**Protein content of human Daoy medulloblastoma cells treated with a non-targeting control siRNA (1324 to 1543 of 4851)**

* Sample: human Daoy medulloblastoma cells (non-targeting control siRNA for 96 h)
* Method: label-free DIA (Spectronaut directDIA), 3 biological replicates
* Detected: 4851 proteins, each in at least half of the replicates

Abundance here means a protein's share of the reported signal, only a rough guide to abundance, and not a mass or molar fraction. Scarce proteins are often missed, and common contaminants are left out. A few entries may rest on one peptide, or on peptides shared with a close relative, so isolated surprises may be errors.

{"Symbol": "RBM8A", "Accession": "Q9Y5S9", "Amount (%)": 0.012}
{"Symbol": "EMG1", "Accession": "Q92979", "Amount (%)": 0.012}
{"Symbol": "FLOT1", "Accession": "O75955", "Amount (%)": 0.012}
{"Symbol": "NPC1", "Accession": "O15118", "Amount (%)": 0.012}
{"Symbol": "FLII", "Accession": "Q13045", "Amount (%)": 0.012}
{"Symbol": "SH3GLB1", "Accession": "Q9Y371", "Amount (%)": 0.012}
{"Symbol": "SORD", "Accession": "Q00796", "Amount (%)": 0.012}
{"Symbol": "NDUFB9", "Accession": "Q9Y6M9", "Amount (%)": 0.012}
{"Symbol": "RFC5", "Accession": "P40937", "Amount (%)": 0.012}
{"Symbol": "DDX23", "Accession": "Q9BUQ8", "Amount (%)": 0.012}
{"Symbol": "AGPS", "Accession": "O00116", "Amount (%)": 0.012}
{"Symbol": "NSUN2", "Accession": "Q08J23", "Amount (%)": 0.012}
{"Symbol": "ELOVL5", "Accession": "Q9NYP7", "Amount (%)": 0.012}
{"Symbol": "ACAA2", "Accession": "P42765", "Amount (%)": 0.012}
{"Symbol": "DNPEP", "Accession": "Q9ULA0", "Amount (%)": 0.012}
{"Symbol": "IMPDH1", "Accession": "P20839", "Amount (%)": 0.012}
{"Symbol": "BAX", "Accession": "Q07812", "Amount (%)": 0.012}
{"Symbol": "NDUFAB1", "Accession": "O14561", "Amount (%)": 0.012}
{"Symbol": "GMFB", "Accession": "P60983", "Amount (%)": 0.012}
{"Symbol": "HSDL2", "Accession": "Q6YN16", "Amount (%)": 0.012}
{"Symbol": "LYPLAL1", "Accession": "Q5VWZ2", "Amount (%)": 0.012}
{"Symbol": "NIPSNAP3A", "Accession": "Q9UFN0", "Amount (%)": 0.012}
{"Symbol": "CUL3", "Accession": "Q13618", "Amount (%)": 0.012}
{"Symbol": "NQO1", "Accession": "P15559", "Amount (%)": 0.012}
{"Symbol": "GPX8", "Accession": "Q8TED1", "Amount (%)": 0.012}
{"Symbol": "FSTL1", "Accession": "Q12841", "Amount (%)": 0.012}
{"Symbol": "CLUH", "Accession": "O75153", "Amount (%)": 0.012}
{"Symbol": "PAIP1", "Accession": "Q9H074", "Amount (%)": 0.012}
{"Symbol": "MPST", "Accession": "P25325", "Amount (%)": 0.012}
{"Symbol": "BRIX1", "Accession": "Q8TDN6", "Amount (%)": 0.012}
{"Symbol": "OAS3", "Accession": "Q9Y6K5", "Amount (%)": 0.012}
{"Symbol": "ELP1", "Accession": "O95163", "Amount (%)": 0.012}
{"Symbol": "SEPTIN11", "Accession": "Q9NVA2", "Amount (%)": 0.012}
{"Symbol": "SEPHS1", "Accession": "P49903", "Amount (%)": 0.012}
{"Symbol": "ARMCX1", "Accession": "Q9P291", "Amount (%)": 0.012}
{"Symbol": "MACF1", "Accession": "Q9UPN3", "Amount (%)": 0.012}
{"Symbol": "LRRC40", "Accession": "Q9H9A6", "Amount (%)": 0.012}
{"Symbol": "SART3", "Accession": "Q15020", "Amount (%)": 0.012}
{"Symbol": "LPXN", "Accession": "O60711", "Amount (%)": 0.012}
{"Symbol": "FKBP9", "Accession": "O95302", "Amount (%)": 0.012}
{"Symbol": "PNO1", "Accession": "Q9NRX1", "Amount (%)": 0.012}
{"Symbol": "RBM3", "Accession": "P98179", "Amount (%)": 0.012}
{"Symbol": "CTSC", "Accession": "P53634", "Amount (%)": 0.012}
{"Symbol": "ALDH2", "Accession": "P05091", "Amount (%)": 0.012}
{"Symbol": "RAB21", "Accession": "Q9UL25", "Amount (%)": 0.012}
{"Symbol": "AP1G1", "Accession": "O43747", "Amount (%)": 0.012}
{"Symbol": "DDAH1", "Accession": "O94760", "Amount (%)": 0.012}
{"Symbol": "TOMM34", "Accession": "Q15785", "Amount (%)": 0.012}
{"Symbol": "GGCT", "Accession": "O75223", "Amount (%)": 0.012}
{"Symbol": "JMJD6", "Accession": "Q6NYC1", "Amount (%)": 0.012}
{"Symbol": "TM9SF3", "Accession": "Q9HD45", "Amount (%)": 0.012}
{"Symbol": "MRPL17", "Accession": "Q9NRX2", "Amount (%)": 0.012}
{"Symbol": "ADI1", "Accession": "Q9BV57", "Amount (%)": 0.012}
{"Symbol": "CUL4B", "Accession": "Q13620", "Amount (%)": 0.012}
{"Symbol": "ETFA", "Accession": "P13804", "Amount (%)": 0.012}
{"Symbol": "VRK1", "Accession": "Q99986", "Amount (%)": 0.012}
{"Symbol": "CRK", "Accession": "P46108", "Amount (%)": 0.012}
{"Symbol": "SF3B4", "Accession": "Q15427", "Amount (%)": 0.012}
{"Symbol": "GSPT2", "Accession": "Q8IYD1", "Amount (%)": 0.012}
{"Symbol": "AP3B1", "Accession": "O00203", "Amount (%)": 0.012}
{"Symbol": "ME2", "Accession": "P23368", "Amount (%)": 0.012}
{"Symbol": "GAGE2B/GAGE2E/GAGE2A/…", "Accession": "Q13066", "Amount (%)": 0.012}
{"Symbol": "DNAJC11", "Accession": "Q9NVH1", "Amount (%)": 0.012}
{"Symbol": "HCFC1", "Accession": "P51610", "Amount (%)": 0.012}
{"Symbol": "PREP", "Accession": "P48147", "Amount (%)": 0.012}
{"Symbol": "NECAP2", "Accession": "Q9NVZ3", "Amount (%)": 0.012}
{"Symbol": "SRI", "Accession": "P30626", "Amount (%)": 0.012}
{"Symbol": "RNGTT", "Accession": "O60942", "Amount (%)": 0.012}
{"Symbol": "VPS29", "Accession": "Q9UBQ0", "Amount (%)": 0.012}
{"Symbol": "AKR7A2", "Accession": "O43488", "Amount (%)": 0.011}
{"Symbol": "PES1", "Accession": "O00541", "Amount (%)": 0.011}
{"Symbol": "ARL3", "Accession": "P36405", "Amount (%)": 0.011}
{"Symbol": "TRAPPC3", "Accession": "O43617", "Amount (%)": 0.011}
{"Symbol": "SRP72", "Accession": "O76094", "Amount (%)": 0.011}
{"Symbol": "UROD", "Accession": "P06132", "Amount (%)": 0.011}
{"Symbol": "NUP153", "Accession": "P49790", "Amount (%)": 0.011}
{"Symbol": "RPAP3", "Accession": "Q9H6T3", "Amount (%)": 0.011}
{"Symbol": "OVCA2", "Accession": "Q8WZ82", "Amount (%)": 0.011}
{"Symbol": "POTEJ", "Accession": "P0CG39", "Amount (%)": 0.011}
{"Symbol": "PSMB8", "Accession": "P28062", "Amount (%)": 0.011}
{"Symbol": "NDRG3", "Accession": "Q9UGV2", "Amount (%)": 0.011}
{"Symbol": "ANKRD28", "Accession": "O15084", "Amount (%)": 0.011}
{"Symbol": "DIABLO", "Accession": "Q9NR28", "Amount (%)": 0.011}
{"Symbol": "CAST", "Accession": "P20810", "Amount (%)": 0.011}
{"Symbol": "DBNL", "Accession": "Q9UJU6", "Amount (%)": 0.011}
{"Symbol": "ANLN", "Accession": "Q9NQW6", "Amount (%)": 0.011}
{"Symbol": "CLINT1", "Accession": "Q14677", "Amount (%)": 0.011}
{"Symbol": "RAB3GAP1", "Accession": "Q15042", "Amount (%)": 0.011}
{"Symbol": "ADAR", "Accession": "P55265", "Amount (%)": 0.011}
{"Symbol": "MAP1LC3B2/MAP1LC3B", "Accession": "A6NCE7", "Amount (%)": 0.011}
{"Symbol": "CLPB", "Accession": "Q9H078", "Amount (%)": 0.011}
{"Symbol": "RPE", "Accession": "Q96AT9", "Amount (%)": 0.011}
{"Symbol": "CARM1", "Accession": "Q86X55", "Amount (%)": 0.011}
{"Symbol": "KLC4", "Accession": "Q9NSK0", "Amount (%)": 0.011}
{"Symbol": "NUP62", "Accession": "P37198", "Amount (%)": 0.011}
{"Symbol": "SMAD3", "Accession": "P84022", "Amount (%)": 0.011}
{"Symbol": "NCEH1", "Accession": "Q6PIU2", "Amount (%)": 0.011}
{"Symbol": "MBNL1", "Accession": "Q9NR56", "Amount (%)": 0.011}
{"Symbol": "ANXA11", "Accession": "P50995", "Amount (%)": 0.011}
{"Symbol": "GATD3", "Accession": "P0DPI2", "Amount (%)": 0.011}
{"Symbol": "UBAP2L", "Accession": "Q14157", "Amount (%)": 0.011}
{"Symbol": "ERAP1", "Accession": "Q9NZ08", "Amount (%)": 0.011}
{"Symbol": "GTF2F2", "Accession": "P13984", "Amount (%)": 0.011}
{"Symbol": "OGT", "Accession": "O15294", "Amount (%)": 0.011}
{"Symbol": "PUS7", "Accession": "Q96PZ0", "Amount (%)": 0.011}
{"Symbol": "AP3S1", "Accession": "Q92572", "Amount (%)": 0.011}
{"Symbol": "LGALS3BP", "Accession": "Q08380", "Amount (%)": 0.011}
{"Symbol": "ZMPSTE24", "Accession": "O75844", "Amount (%)": 0.011}
{"Symbol": "MAPRE2", "Accession": "Q15555", "Amount (%)": 0.011}
{"Symbol": "SRP68", "Accession": "Q9UHB9", "Amount (%)": 0.011}
{"Symbol": "GTF2F1", "Accession": "P35269", "Amount (%)": 0.011}
{"Symbol": "AK6", "Accession": "Q9Y3D8", "Amount (%)": 0.011}
{"Symbol": "CCDC47", "Accession": "Q96A33", "Amount (%)": 0.011}
{"Symbol": "CPSF7", "Accession": "Q8N684", "Amount (%)": 0.011}
{"Symbol": "MAD2L1", "Accession": "Q13257", "Amount (%)": 0.011}
{"Symbol": "CRTC2", "Accession": "Q53ET0", "Amount (%)": 0.011}
{"Symbol": "DHFR", "Accession": "P00374", "Amount (%)": 0.011}
{"Symbol": "VPS26A", "Accession": "O75436", "Amount (%)": 0.011}
{"Symbol": "CRKL", "Accession": "P46109", "Amount (%)": 0.011}
{"Symbol": "IFI16", "Accession": "Q16666", "Amount (%)": 0.011}
{"Symbol": "ADPGK", "Accession": "Q9BRR6", "Amount (%)": 0.011}
{"Symbol": "MTDH", "Accession": "Q86UE4", "Amount (%)": 0.011}
{"Symbol": "PXDN", "Accession": "Q92626", "Amount (%)": 0.011}
{"Symbol": "PRPSAP2", "Accession": "O60256", "Amount (%)": 0.011}
{"Symbol": "NOLC1", "Accession": "Q14978", "Amount (%)": 0.011}
{"Symbol": "IK", "Accession": "Q13123", "Amount (%)": 0.011}
{"Symbol": "FAF1", "Accession": "Q9UNN5", "Amount (%)": 0.011}
{"Symbol": "STX12", "Accession": "Q86Y82", "Amount (%)": 0.011}
{"Symbol": "NDUFB4", "Accession": "O95168", "Amount (%)": 0.011}
{"Symbol": "ASNS", "Accession": "P08243", "Amount (%)": 0.011}
{"Symbol": "STK24", "Accession": "Q9Y6E0", "Amount (%)": 0.011}
{"Symbol": "HADH", "Accession": "Q16836", "Amount (%)": 0.011}
{"Symbol": "RAB1A", "Accession": "P62820", "Amount (%)": 0.011}
{"Symbol": "RIC8A", "Accession": "Q9NPQ8", "Amount (%)": 0.011}
{"Symbol": "NUP43", "Accession": "Q8NFH3", "Amount (%)": 0.011}
{"Symbol": "ECH1", "Accession": "Q13011", "Amount (%)": 0.011}
{"Symbol": "CCDC93", "Accession": "Q567U6", "Amount (%)": 0.011}
{"Symbol": "PDLIM5", "Accession": "Q96HC4", "Amount (%)": 0.011}
{"Symbol": "ARHGAP31", "Accession": "Q2M1Z3", "Amount (%)": 0.011}
{"Symbol": "ACOT13", "Accession": "Q9NPJ3", "Amount (%)": 0.011}
{"Symbol": "CTNNB1", "Accession": "P35222", "Amount (%)": 0.011}
{"Symbol": "HSPA14", "Accession": "Q0VDF9", "Amount (%)": 0.011}
{"Symbol": "NUCB1", "Accession": "Q02818", "Amount (%)": 0.011}
{"Symbol": "PPP1R18", "Accession": "Q6NYC8", "Amount (%)": 0.011}
{"Symbol": "PAGE5", "Accession": "Q96GU1", "Amount (%)": 0.011}
{"Symbol": "FAM120A", "Accession": "Q9NZB2", "Amount (%)": 0.011}
{"Symbol": "SNX6", "Accession": "Q9UNH7", "Amount (%)": 0.011}
{"Symbol": "ARL8B", "Accession": "Q9NVJ2", "Amount (%)": 0.011}
{"Symbol": "PRPF4", "Accession": "O43172", "Amount (%)": 0.011}
{"Symbol": "SPARC", "Accession": "P09486", "Amount (%)": 0.011}
{"Symbol": "VAMP3", "Accession": "Q15836", "Amount (%)": 0.011}
{"Symbol": "TM9SF4", "Accession": "Q92544", "Amount (%)": 0.011}
{"Symbol": "DAD1", "Accession": "P61803", "Amount (%)": 0.011}
{"Symbol": "SEC24D", "Accession": "O94855", "Amount (%)": 0.011}
{"Symbol": "ARMT1", "Accession": "Q9H993", "Amount (%)": 0.011}
{"Symbol": "NDUFV1", "Accession": "P49821", "Amount (%)": 0.011}
{"Symbol": "GNL1", "Accession": "P36915", "Amount (%)": 0.011}
{"Symbol": "PDS5A", "Accession": "Q29RF7", "Amount (%)": 0.011}
{"Symbol": "SEC23B", "Accession": "Q15437", "Amount (%)": 0.011}
{"Symbol": "PTPN1", "Accession": "P18031", "Amount (%)": 0.011}
{"Symbol": "ARHGAP35", "Accession": "Q9NRY4", "Amount (%)": 0.011}
{"Symbol": "SLC38A2", "Accession": "Q96QD8", "Amount (%)": 0.011}
{"Symbol": "UBXN7", "Accession": "O94888", "Amount (%)": 0.011}
{"Symbol": "MRPS27", "Accession": "Q92552", "Amount (%)": 0.011}
{"Symbol": "MAGEB2", "Accession": "O15479", "Amount (%)": 0.011}
{"Symbol": "ATAD3B", "Accession": "Q5T9A4", "Amount (%)": 0.011}
{"Symbol": "NOMO3/NOMO2", "Accession": "P69849", "Amount (%)": 0.011}
{"Symbol": "AIP", "Accession": "O00170", "Amount (%)": 0.011}
{"Symbol": "RPS6KA3", "Accession": "P51812", "Amount (%)": 0.01}
{"Symbol": "UBE2H", "Accession": "P62256", "Amount (%)": 0.01}
{"Symbol": "TJP2", "Accession": "Q9UDY2", "Amount (%)": 0.01}
{"Symbol": "RPP30", "Accession": "P78346", "Amount (%)": 0.01}
{"Symbol": "RCN2", "Accession": "Q14257", "Amount (%)": 0.01}
{"Symbol": "MTCH1", "Accession": "Q9NZJ7", "Amount (%)": 0.01}
{"Symbol": "MRPS28", "Accession": "Q9Y2Q9", "Amount (%)": 0.01}
{"Symbol": "KIF11", "Accession": "P52732", "Amount (%)": 0.01}
{"Symbol": "COPS8", "Accession": "Q99627", "Amount (%)": 0.01}
{"Symbol": "RRM1", "Accession": "P23921", "Amount (%)": 0.01}
{"Symbol": "PPFIBP1", "Accession": "Q86W92", "Amount (%)": 0.01}
{"Symbol": "MTPN", "Accession": "P58546", "Amount (%)": 0.01}
{"Symbol": "HLA-B", "Accession": "P01889", "Amount (%)": 0.01}
{"Symbol": "COPS4", "Accession": "Q9BT78", "Amount (%)": 0.01}
{"Symbol": "HCCS", "Accession": "P53701", "Amount (%)": 0.01}
{"Symbol": "LAMTOR1", "Accession": "Q6IAA8", "Amount (%)": 0.01}
{"Symbol": "ITGA3", "Accession": "P26006", "Amount (%)": 0.01}
{"Symbol": "MRPS23", "Accession": "Q9Y3D9", "Amount (%)": 0.01}
{"Symbol": "ATP5F1D", "Accession": "P30049", "Amount (%)": 0.01}
{"Symbol": "RABL6", "Accession": "Q3YEC7", "Amount (%)": 0.01}
{"Symbol": "THBS1", "Accession": "P07996", "Amount (%)": 0.01}
{"Symbol": "FKBP2", "Accession": "P26885", "Amount (%)": 0.01}
{"Symbol": "GNL3", "Accession": "Q9BVP2", "Amount (%)": 0.01}
{"Symbol": "DNAAF5", "Accession": "Q86Y56", "Amount (%)": 0.01}
{"Symbol": "UTP20", "Accession": "O75691", "Amount (%)": 0.01}
{"Symbol": "NDUFS7", "Accession": "O75251", "Amount (%)": 0.01}
{"Symbol": "POLD1", "Accession": "P28340", "Amount (%)": 0.01}
{"Symbol": "SRSF5", "Accession": "Q13243", "Amount (%)": 0.01}
{"Symbol": "PRPF40A", "Accession": "O75400", "Amount (%)": 0.01}
{"Symbol": "TLN2", "Accession": "Q9Y4G6", "Amount (%)": 0.01}
{"Symbol": "DDX18", "Accession": "Q9NVP1", "Amount (%)": 0.01}
{"Symbol": "NUP155", "Accession": "O75694", "Amount (%)": 0.01}
{"Symbol": "THUMPD1", "Accession": "Q9NXG2", "Amount (%)": 0.01}
{"Symbol": "ELOC", "Accession": "Q15369", "Amount (%)": 0.01}
{"Symbol": "MRPL34", "Accession": "Q9BQ48", "Amount (%)": 0.01}
{"Symbol": "CUL2", "Accession": "Q13617", "Amount (%)": 0.01}
{"Symbol": "CPNE8", "Accession": "Q86YQ8", "Amount (%)": 0.01}
{"Symbol": "CAPN1", "Accession": "P07384", "Amount (%)": 0.01}
{"Symbol": "NENF", "Accession": "Q9UMX5", "Amount (%)": 0.01}
{"Symbol": "TPD52", "Accession": "P55327", "Amount (%)": 0.01}
{"Symbol": "NOSIP", "Accession": "Q9Y314", "Amount (%)": 0.01}
{"Symbol": "AAAS", "Accession": "Q9NRG9", "Amount (%)": 0.01}
{"Symbol": "L3HYPDH", "Accession": "Q96EM0", "Amount (%)": 0.01}
{"Symbol": "CPT1A", "Accession": "P50416", "Amount (%)": 0.01}
{"Symbol": "GSTK1", "Accession": "Q9Y2Q3", "Amount (%)": 0.01}
{"Symbol": "OGA", "Accession": "O60502", "Amount (%)": 0.01}
{"Symbol": "NEMF", "Accession": "O60524", "Amount (%)": 0.01}
{"Symbol": "NAA25", "Accession": "Q14CX7", "Amount (%)": 0.01}
{"Symbol": "RUNX3", "Accession": "Q13761", "Amount (%)": 0.01}
{"Symbol": "ECHDC1", "Accession": "Q9NTX5", "Amount (%)": 0.01}
{"Symbol": "ATP6V1G1", "Accession": "O75348", "Amount (%)": 0.01}
{"Symbol": "FXR2", "Accession": "P51116", "Amount (%)": 0.01}